CRK (CRK proto-oncogene, adaptor protein) in Canis lupus

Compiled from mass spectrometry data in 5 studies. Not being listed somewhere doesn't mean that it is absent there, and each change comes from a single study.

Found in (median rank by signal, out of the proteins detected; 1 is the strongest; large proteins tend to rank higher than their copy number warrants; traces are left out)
- mammary tumor: rank 360 of 2000 (1 study)
- MDCK cells (Canis lupus familiaris with Influenza A virus): rank 910 of 1300 (1 study)

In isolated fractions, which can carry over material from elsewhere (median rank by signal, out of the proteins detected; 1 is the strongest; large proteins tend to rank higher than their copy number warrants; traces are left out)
- distal colon, mucus: rank 920 of 3600 (1 study)
- proximal colon, mucus: rank 930 of 3200 (1 study)

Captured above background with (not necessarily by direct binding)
- streptavidin pull-downs of biotinylated proteins from MDCK T23 cells | BirA*-Afadin fusions vs BirA* alone | 18× (n=2)
- streptavidin pull-downs of APEX2 proximity-labelled proteins from MDCK-II cells | Pals1-APEX2-EGFP with H2O2 (0 min) vs no-peroxide control | quantified only in Pals1 0 min (n=3)
- streptavidin pull-downs of APEX2 proximity-labelled proteins from MDCK-II cells | Pals1-APEX2-EGFP (0 min) vs NES-APEX2 control | 2× (n=4)